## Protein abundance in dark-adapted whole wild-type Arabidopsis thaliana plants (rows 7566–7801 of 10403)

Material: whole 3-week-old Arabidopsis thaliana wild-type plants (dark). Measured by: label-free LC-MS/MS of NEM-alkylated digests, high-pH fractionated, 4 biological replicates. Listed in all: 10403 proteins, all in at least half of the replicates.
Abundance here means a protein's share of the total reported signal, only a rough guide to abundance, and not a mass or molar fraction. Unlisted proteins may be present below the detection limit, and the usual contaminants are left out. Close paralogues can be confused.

Paired amphipathic helix Sin3-like protein (At5g15025) [A0A1P8BFD5]: 4.7 ppm; NAD(P)-binding Rossmann-fold superfamily protein (MUR4) [A8MR41]: 4.7 ppm, seen in 3 of 4; Peroxidase 4 (PER4) [Q9LE15]: 4.7 ppm, seen in 3 of 4; DNA-directed RNA polymerase III subunit (At4g01590) [F4JG25]: 4.7 ppm; S-adenosyl-L-methionine-dependent tRNA 4-demethylwyosine synthase (TYW1) [Q8RXN5]: 4.7 ppm; DNA binding / DNA-directed RNA polymerase (AT3G13940) [Q9LVK6]: 4.7 ppm; Tocopherol cyclase, chloroplastic (VTE1) [Q94FY7]: 4.7 ppm; L-type lectin-domain containing receptor kinase I.7 (LECRK17) [Q9LSS0]: 4.7 ppm.
Protein PEROXIN-4 (PEX4) [Q8LGF7]: 4.7 ppm; Low-density receptor-like protein (At3g02900) [F4IYH7]: 4.7 ppm; Leucine-rich repeat receptor-like protein kinase PXC1 (PXC1) [Q9SJQ1]: 4.7 ppm; Stomatal closure actin-binding-like protein (At2g40820) [A0A178VY54]: 4.7 ppm; Long-chain-fatty-acid--[acyl-carrier-protein] ligase AEE15, chloroplastic (AAE15) [Q8W471]: 4.7 ppm; DExH-box ATP-dependent RNA helicase DExH4, chloroplastic (At1g58050) [Q9C6G0]: 4.7 ppm; At3g57000 (F24I3.80) [Q9M1J8]: 4.7 ppm; Cytochrome P450 89A2 (CYP89A2) [Q42602]: 4.7 ppm.
DNA primase (POLA3) [F4JZZ1]: 4.7 ppm; Protein PHYLLO, chloroplastic (PHYLLO) [Q15KI9]: 4.7 ppm; GRF1-interacting factor 2 (GIF2) [F4HQJ3]: 4.7 ppm; Protein trichome birefringence-like 14 (TBL14) [Q0WPS0]: 4.7 ppm; Cellulose synthase A catalytic subunit 5 [UDP-forming] (CESA5) [Q8L778]: 4.7 ppm; At2g35470 (At2g35470) [O82293]: 4.7 ppm; At1g01440 (At1g01440) [Q6NQ63]: 4.7 ppm; mRNA cap guanine-N7 methyltransferase (At3g20650) [F4JER8]: 4.7 ppm.
Protein TOO MANY MOUTHS (TMM) [Q9SSD1]: 4.7 ppm, seen in 3 of 4; Aquaporin PIP1-1 (PIP1-1) [P61837]: 4.7 ppm, seen in 3 of 4; LEAF RUST 10 DISEASE-RESISTANCE LOCUS RECEPTOR-LIKE PROTEIN KINASE-like 1.4 (LRK10L-1.4) [F4HQ17]: 4.7 ppm; WPP domain-containing protein 1 (WPP1) [Q9FMH6]: 4.7 ppm, seen in 3 of 4; Ethylene-responsive transcription factor 9 (ERF9) [Q9FE67]: 4.7 ppm; Mechanosensitive ion channel protein 8 (MSL8) [F4IME2]: 4.7 ppm; Peroxidase 59 (PER59) [Q39034]: 4.7 ppm; At1g27000/T7N9_6 (At1g27000) [Q9C5M5]: 4.7 ppm.
Exocyst complex component EXO84C (EXO84C) [Q9SY60]: 4.7 ppm; RNA demethylase ALKBH10B (ALKBH10B) [Q9ZT92]: 4.7 ppm; Homoarginine-6-hydroxylase 2-ODD-C23.2 (2ODDC23.2) [Q8H113]: 4.7 ppm; DEAD-box ATP-dependent RNA helicase 49 (RH49) [Q8GXD6]: 4.6 ppm; Transcription initiation factor TFIID subunit 9 (TAF9) [Q9SYH2]: 4.6 ppm; Protein root UVB sensitive 6 (RUS6) [Q93YU2]: 4.6 ppm; AP2/B3-like transcriptional factor family protein (At5g25475) [F4JWT6]: 4.6 ppm, seen in 3 of 4; Methylcrotonoyl-CoA carboxylase subunit alpha, mitochondrial (MCCA) [Q42523]: 4.6 ppm.
Glyceraldehyde-3-phosphate dehydrogenase GAPCP2, chloroplastic (GAPCP2) [Q5E924]: 4.6 ppm; Twinkle homolog protein, chloroplastic/mitochondrial (At1g30680) [B5X582]: 4.6 ppm; Polyadenylate-binding protein 3 (PAB3) [O64380]: 4.6 ppm; Tyrosine-protein phosphatase At3g09960 (At3g09960) [Q8LEC0]: 4.6 ppm; WD repeat-containing protein 26 homolog (WDR26) [Q9FNN2]: 4.6 ppm; O-fucosyltransferase 27 (OFUT27) [Q8GZ81]: 4.6 ppm; Polypyrimidine tract-binding protein 1 (PTB1) [B3H7H5]: 4.6 ppm; Sugar transporter ERD6 (ERD6) [O04036]: 4.6 ppm.
65-kDa microtubule-associated protein 6 (MAP65-6) [Q9SIS3]: 4.6 ppm; L-gulonolactone oxidase 3 (GULLO3) [Q9LYD8]: 4.6 ppm; Homeodomain-like superfamily protein (At4g39160) [F4JVA4]: 4.6 ppm; GTP-binding protein At3g49725, chloroplastic (At3g49725) [Q0WTB4]: 4.6 ppm; Squalene epoxidase 3 (SQE3) [Q8VYH2]: 4.6 ppm; Pleiotropic drug resistance 12 (ABCG40) [A0A1P8AW07]: 4.6 ppm; Intracellular protein transporter (At4g27610) [Q84JD6]: 4.6 ppm; Remorin family protein (At1g13920) [A0A1P8AQT9]: 4.6 ppm.
glucose-6-phosphate 1-epimerase (At4g23730) [Q9SUQ4]: 4.6 ppm; Protein tesmin/TSO1-like CXC 5 (TCX5) [Q9SZD1]: 4.6 ppm; Serine/threonine-protein kinase RIPK (RIPK) [Q9ZUF4]: 4.6 ppm; DNA repair protein recA homolog 1, chloroplastic (RECA) [Q39199]: 4.6 ppm; F16F4.11 protein (AT1G21200) [Q9LMN5]: 4.6 ppm; Peptide methionine sulfoxide reductase B9 (MSRB9) [Q84JT6]: 4.6 ppm; C2H2-like zinc finger protein (MDC12.25) [Q8VZP2]: 4.6 ppm; Remorin family protein (At1g67590) [F4HTN8]: 4.6 ppm.
Phytyl ester synthase 2, chloroplastic (PES2) [Q9LW26]: 4.6 ppm; Nuclear transcription factor Y subunit A-1 (NFYA1) [Q9LXV5]: 4.6 ppm, seen in 3 of 4; At4g32870 (At4g32870) [Q9M073]: 4.6 ppm; P-loop containing nucleoside triphosphate hydrolases superfamily protein (At1g06720) [A0A1P8AVE9]: 4.6 ppm; Outer membrane OMP85 family protein (MOP10.6) [Q9FFG3]: 4.6 ppm; Transducin family protein / WD-40 repeat family protein (AT3G21540) [Q9LVF2]: 4.6 ppm; ORMDL family protein (ATORM2) [F4K005]: 4.6 ppm, seen in 3 of 4; Electron transfer flavoprotein-ubiquinone oxidoreductase, mitochondrial (ETFQO) [O22854]: 4.6 ppm.
Myosin-5 (XI-1) [Q39160]: 4.6 ppm; Serine/threonine-protein kinase WNK1 (WNK1) [Q9CAV6]: 4.6 ppm; At3g07640 (At3g07640) [Q8L8V4]: 4.6 ppm; Carbon catabolite repressor protein 4 homolog 2 (CCR4-2) [Q9M2F8]: 4.6 ppm; Metacaspase-5 (AMC5) [O64518]: 4.6 ppm; Vacuolar sorting protein 39 (VPS39) [Q8L5Y0]: 4.6 ppm; Inactive TPR repeat-containing thioredoxin TTL3 (TTL3) [Q9SIN1]: 4.6 ppm; rRNA 2'-O-methyltransferase fibrillarin 1 (FIB1) [Q9FEF8]: 4.6 ppm.
ABC transporter C family member 2 (ABCC2) [Q42093]: 4.6 ppm; Serine/threonine-protein kinase RUNKEL (RUK) [F4JY37]: 4.6 ppm, seen in 3 of 4; At4g27530 (At4g27530) [Q9T077]: 4.6 ppm, seen in 3 of 4; F6A14.21 protein (At1g18680/F6A14_21) [Q9M9T9]: 4.6 ppm; Pentatricopeptide repeat-containing protein At5g10690 (CBSPPR1) [Q8VYD6]: 4.5 ppm; Transcription factor GTE2 (GTE2) [Q9LXA7]: 4.5 ppm; Uncharacterized protein At5g22530 (MQJ16.7) [Q9FK86]: 4.5 ppm; Protein DMP2 (DMP2) [Q9LVF1]: 4.5 ppm.
WD repeat-containing protein VIP3 (VIP3) [Q9SZQ5]: 4.5 ppm; 2-oxoisovalerate dehydrogenase subunit beta 2, mitochondrial (DIN4) [Q9LDY2]: 4.5 ppm; ADP-ribosyl cyclase/cyclic ADP-ribose hydrolase (At4g19510) [A0A1P8B4P2]: 4.5 ppm; AT4g18900/F13C5_70 (At4g18905) [Q93VS5]: 4.5 ppm; Transmembrane protein (DL4130C) [F4JLQ2]: 4.5 ppm; F-box protein PP2-A15 (PP2A15) [Q9LF92]: 4.5 ppm; 2-oxoglutarate (2OG) and Fe(II)-dependent oxygenase superfamily protein (DL4410C) [F4JML2]: 4.5 ppm; Protein TIFY 11B (TIFY11B) [Q9C9E3]: 4.5 ppm.
Palmitoyl-acyl carrier protein thioesterase, chloroplastic (FATB) [Q9SJE2]: 4.5 ppm; Sel1-like repeat-containing protein (At5g05360) [A0JPX2]: 4.5 ppm; Glycosyltransferase (UGT72B3) [A0A1P8AUD8]: 4.5 ppm; Putative calcium-transporting ATPase 11, plasma membrane-type (ACA11) [Q9M2L4]: 4.5 ppm; Protein SIEVE ELEMENT OCCLUSION B (SEOB) [Q9SS87]: 4.5 ppm; Membrane metalloprotease ARASP, chloroplastic (ARASP) [O80885]: 4.5 ppm; Isoamylase 3, chloroplastic (ISA3) [Q9M0S5]: 4.5 ppm; Myrosinase-binding protein 2 (F-ATMBP) [Q9SAV1]: 4.5 ppm.
Sucrose synthase (SUS6) [F4HQ76]: 4.5 ppm; Kinesin motor family protein (At3g20150) [A0A1I9LR98]: 4.5 ppm; Peroxiredoxin-2C (PRXIIC) [Q9SRZ4]: 4.5 ppm; DNA (cytosine-5)-methyltransferase CMT3 (CMT3) [Q94F88]: 4.5 ppm; Rac-like GTP-binding protein ARAC4 (ARAC4) [Q38919]: 4.5 ppm; Zinc finger AN1 and C2H2 domain-containing stress-associated protein 13 (SAP13) [Q9SCM4]: 4.5 ppm; Calmodulin-binding transcription activator 2 (CAMTA2) [Q6NPP4]: 4.5 ppm; Flavonoid 3'-monooxygenase (CYP75B1) [Q9SD85]: 4.5 ppm.
LSD1 zinc finger family protein (LSD1) [F4JUW0]: 4.5 ppm; Topless-related protein 1 (TPR1) [Q0WV90]: 4.5 ppm; Defense protein-like protein (At5g48657) [A0A1P8BFY8]: 4.5 ppm, seen in 3 of 4; Flavin-containing monooxygenase FMO GS-OX4 (FMOGS-OX4) [Q93Y23]: 4.5 ppm; Tlg2p-like protein a (SYP41) [O65359]: 4.5 ppm; Expansin-A5 (EXPA5) [Q38864]: 4.5 ppm; non-specific serine/threonine protein kinase (At3g58640) [Q94AB2]: 4.5 ppm; Replication protein A 32 kDa subunit B (RPA2B) [Q8LFJ8]: 4.5 ppm.
Calmodulin-lysine N-methyltransferase (CaMKMT) [F4JNX3]: 4.5 ppm; Probable inositol 3-phosphate synthase isozyme 3 (IPS3) [Q9LX12]: 4.5 ppm; At4g37330 (CYP81D4) [O23155]: 4.5 ppm; Mediator of RNA polymerase II transcription subunit 31 (MED31) [Q8VYB1]: 4.5 ppm, seen in 3 of 4; UDP-N-acetylglucosamine transferase subunit ALG14-like protein (At4g18230) [A0A1P8B4B0]: 4.5 ppm; TNF receptor-associated factor homolog 1a (TRAF1A) [Q8RY18]: 4.5 ppm; Pre-mRNA-splicing factor ATP-dependent RNA helicase DEAH7 (CUV) [F4K2E9]: 4.5 ppm; DNA-directed RNA polymerases I and III subunit RPAC1 (RPAC43) [A0A1P8AMT1]: 4.5 ppm.
TATA-box-binding protein 1 (TBP1) [P28147]: 4.5 ppm; AT1G76440 protein (F14G6.4) [Q9S842]: 4.5 ppm; Pre-mRNA cleavage factor Im 25 kDa subunit 1 (CFIS1) [Q94AF0]: 4.5 ppm; Autophagy-related protein 2 (ATG2) [F8S296]: 4.5 ppm, seen in 3 of 4; E3 ubiquitin-protein ligase MBR2 (MBR2) [O49500]: 4.4 ppm; Probable LRR receptor-like serine/threonine-protein kinase At1g67720 (At1g67720) [C0LGI2]: 4.4 ppm; glucan endo-1,3-beta-D-glucosidase (DL4625W) [Q8GYS2]: 4.4 ppm; At3g17740 (At3g17740) [Q9LSH4]: 4.4 ppm.
Kinesin-like protein (ARK3) [F4IC87]: 4.4 ppm; Subtilisin-like protease SBT2.5 (SBT2.5) [O64481]: 4.4 ppm; Protein kinase superfamily protein (EDR1) [A0A1P8AUW3]: 4.4 ppm; Actin cytoskeleton-regulatory complex pan-like protein (At3g20350) [B7ZWR9]: 4.4 ppm; Mannosyltransferase, putative (F18K10.25) [Q9LPN6]: 4.4 ppm; 1-phosphatidylinositol 4-kinase (ATPI4K) [A0A1P8AWA3]: 4.4 ppm; At5g08200 (At5g08200) [Q8L708]: 4.4 ppm; Phytolongin Phyl2.1 (PHYL2.1) [Q9STP2]: 4.4 ppm.
Lysine-specific demethylase JMJ14 (JMJ14) [Q8GUI6]: 4.4 ppm; At1g31940/F5M6.6 (At1g31940) [Q8VYV3]: 4.4 ppm; Embryo-specific protein ATS3A (ATS3A) [Q681K2]: 4.4 ppm; Protein LURP-one-related 7 (At2g30270) [Q8GWL2]: 4.4 ppm; Putative RING zinc finger protein (T1B9.13) [Q9SFV0]: 4.4 ppm, seen in 3 of 4; Tetratricopeptide repeat (TPR)-like superfamily protein (At5g03560) [F4KGN4]: 4.4 ppm; Transferases/nucleotidyltransferase (At5g19485) [Q1G3F7]: 4.4 ppm; Alpha/beta-Hydrolases superfamily protein (At4g25770) [F4JTD8]: 4.4 ppm.
Mediator of RNA polymerase II transcription subunit-like protein (At4g08510) [A0A1P8B7M4]: 4.4 ppm, seen in 3 of 4; Altered inheritance of mitochondria protein 24, mitochondrial (MQL5.28) [Q8RXM5]: 4.4 ppm; Aldehyde oxidase GLOX (RUBY) [Q93Z02]: 4.4 ppm, seen in 3 of 4; Protein trichome birefringence-like 23 (TBL23) [O82509]: 4.4 ppm; Protein ROOT HAIR DEFECTIVE 3 homolog 2 (At5g45160) [Q9FKE9]: 4.4 ppm; Short-chain dehydrogenase/reductase 2b (SDR2b) [Q9ZUH5]: 4.4 ppm; Tetratricopeptide repeat (TPR)-like superfamily protein (KLCR3) [A0A1P8ARZ2]: 4.4 ppm; At5g46870 (BPL5) [Q6NM69]: 4.4 ppm, seen in 3 of 4.
Probable pectate lyase 20 (At5g48900) [Q93WF1]: 4.4 ppm; Nicotianamine synthase 1 (NAS1) [Q9FF79]: 4.4 ppm; Early light-induced protein 1, chloroplastic (ELIP1) [P93735]: 4.4 ppm; Mitochondrial inner membrane protease subunit 2 (MZB10.1) [Q9S724]: 4.4 ppm; Phosphoglycolate phosphatase 2 (PGLP2) [Q8GWU0]: 4.4 ppm; GPI transamidase component PIG-S-like protein (At3g07180) [F4JDA5]: 4.4 ppm; Phosphatidate cytidylyltransferase, mitochondrial (At3g47630) [A0A1I9LR93]: 4.4 ppm; BRISC and BRCA1-A complex member 1 (At4g32960) [O82638]: 4.4 ppm.
Dof zinc finger protein DOF4.6 (DOF4.6) [Q8LAP8]: 4.4 ppm; Rhomboid-like protein 19 (RBL19) [Q8LF05]: 4.4 ppm; BEL1-like homeodomain protein 6 (BLH6) [O65685]: 4.4 ppm; GLABROUS1 enhancer-binding protein-like 2 (GPL2) [P0DKL0]: 4.4 ppm, seen in 3 of 4; Peroxisomal (S)-2-hydroxyacid oxidase GLO3 (GLO3) [Q24JJ8]: 4.4 ppm; Mediator of RNA polymerase II transcription subunit 18 (MED18) [Q9SJZ6]: 4.4 ppm; Eukaryotic initiation factor 4A-3 (TIF4A-3) [Q9CAI7]: 4.3 ppm, seen in 3 of 4; Protein PLASTID MOVEMENT IMPAIRED 15 (PMI15) [Q9FF41]: 4.3 ppm.
Heavy metal-associated isoprenylated plant protein 14 (HIPP14) [Q9LTE1]: 4.3 ppm; At4g36190 (At4g36190) [A4VCL8]: 4.3 ppm; Peroxisomal ATPase PEX6 (PEX6) [Q8RY16]: 4.3 ppm; Respiratory burst oxidase homolog protein D (RBOHD) [Q9FIJ0]: 4.3 ppm; 1-acyl-sn-glycerol-3-phosphate acyltransferase (At1g64355) [Q8S9I8]: 4.3 ppm, seen in 2 of 4; Ubiquitin carboxyl-terminal hydrolase-related protein (At1g65110) [A0A1P8AN44]: 4.3 ppm; Serine/threonine-protein kinase STY13 (STY13) [Q9ZQ31]: 4.3 ppm; UDP-glycosyltransferase 84A2 (UGT84A2) [Q9LVF0]: 4.3 ppm.
Short-chain dehydrogenase reductase 3a (SDR3a) [O80713]: 4.3 ppm; Protein S40-5 (S40-5) [Q9SAA7]: 4.3 ppm, seen in 3 of 4; Serine/threonine-protein kinase PCRK1 (PCRK1) [Q9SF86]: 4.3 ppm; At1g12850/F13K23_8 (At1g12850) [Q94BZ6]: 4.3 ppm; Transmembrane protein (AT4G38490) [Q940H5]: 4.3 ppm, seen in 3 of 4; DNA gyrase subunit B, mitochondrial (GYRBM) [Q94BZ7]: 4.3 ppm; PfkB-like carbohydrate kinase family protein (At5g43910) [A0A1P8BG22]: 4.3 ppm; Myosin heavy chain-like protein (At3g33293) [F4JCM1]: 4.3 ppm.
Ribosome biogenesis protein NSA2 homolog (MHF15.12) [Q9FNH2]: 4.3 ppm; F3H9.20 protein (At1g28140) [Q9FZ88]: 4.3 ppm, seen in 3 of 4; With no lysine (K) kinase 6 (WNK6) [A0A1I9LP39]: 4.3 ppm; non-specific serine/threonine protein kinase (At3g25840) [Q8RWN3]: 4.3 ppm; ARM repeat superfamily protein (At1g08315) [Q0WNZ8]: 4.3 ppm; Cytochrome P450 81D1 (CYP81D1) [Q9FG65]: 4.3 ppm; CBS domain protein (DUF21) (At4g33700) [A0A1P8B3M0]: 4.3 ppm; RNA-binding NOB1-like protein (NOB1) [Q9FLL1]: 4.3 ppm.
Alcohol dehydrogenase class-P (ADH1) [P06525]: 4.3 ppm; Serine/threonine-protein kinase STY46 (STY46) [F4JTP5]: 4.3 ppm; Transmembrane protein (At5g28190) [F4K723]: 4.3 ppm, seen in 3 of 4; OCS-element binding factor 5 (OBF5) [A0A1R7T3A8]: 4.3 ppm, seen in 3 of 4; Calmodulin-binding receptor-like cytoplasmic kinase 3 (CRCK3) [Q9ASQ5]: 4.3 ppm; AT2G47900 protein (TLP3) [C0Z2Z7]: 4.3 ppm; Filament-like plant protein 5 (FPP5) [O65649]: 4.3 ppm, seen in 3 of 4; Exostosin family protein (At2g29040) [A0A2H1ZE33]: 4.3 ppm.
At3g26950 (At3g26950) [Q6NQ93]: 4.3 ppm; ABC transporter B family member 21 (ABCB21) [Q9M1Q9]: 4.3 ppm; Protein HIRA (HIRA) [Q9LXN4]: 4.3 ppm; Protein CIA1 (CIA1) [O80990]: 4.3 ppm; ATP-dependent helicase family protein (MOM1) [A0A1P8ASM1]: 4.3 ppm; Transducin/WD40 repeat-like superfamily protein (At2g37160) [F4IQ11]: 4.3 ppm; Protein LONG AFTER FAR-RED 3 (LAF3) [A0A1I9LN01]: 4.3 ppm; Protein transport protein Sec61 subunit gamma-3 (SEC61G3) [Q9SMP2]: 4.2 ppm.
At4g25680 (At4g25680) [Q9SZZ6]: 4.2 ppm; At2g12550 (NUB1) [Q500V3]: 4.2 ppm; Probable histone H2A.5 (At5g27670) [Q94F49]: 4.2 ppm; Serine/threonine protein phosphatase 2A 55 kDa regulatory subunit B beta isoform (PP2AB2) [Q39247]: 4.2 ppm; Gamma carbonic anhydrase-like 1, mitochondrial (GAMMACAL1) [Q9FMV1]: 4.2 ppm; HMG (High mobility group) box protein (3XHMG-BOX2) [F4JPC5]: 4.2 ppm, seen in 3 of 4; Cyclin-dependent kinase D-2 (CDKD-2) [Q9C9M7]: 4.2 ppm; Casein kinase 1-like protein 5 (CKL5) [Q9ZUP4]: 4.2 ppm.
Ethylene response sensor 1 (ERS1) [Q38846]: 4.2 ppm; Cytochrome P450, family 721, subfamily A, polypeptide 1 (CYP721A1) [Q9FRK4]: 4.2 ppm; PAP/OAS1 substrate-binding domain superfamily (NTP6) [A0A1I9LP98]: 4.2 ppm; Thioredoxin domain-containing protein PLP3A (PLP3A) [Q6NPL9]: 4.2 ppm; DEAD-box ATP-dependent RNA helicase 28 (RH28) [Q9ZRZ8]: 4.2 ppm; DNA glycosylase superfamily protein (At1g75230) [F4HXH4]: 4.2 ppm; Acyl-CoA hydrolase 2 (ACH2) [F4HU51]: 4.2 ppm; nucleoside-diphosphate kinase (AT1G17410) [F4I7J3]: 4.2 ppm.
GDSL esterase/lipase At3g14220 (At3g14220) [Q9LJP2]: 4.2 ppm; SPARK domain-containing protein (At1g61900) [F4HX19]: 4.2 ppm; Late embryogenesis abundant protein 47 (At5g27980) [Q8GWT7]: 4.2 ppm; Putative F-box protein At4g09790 (At4g09790) [Q9SZ95]: 4.2 ppm, seen in 3 of 4.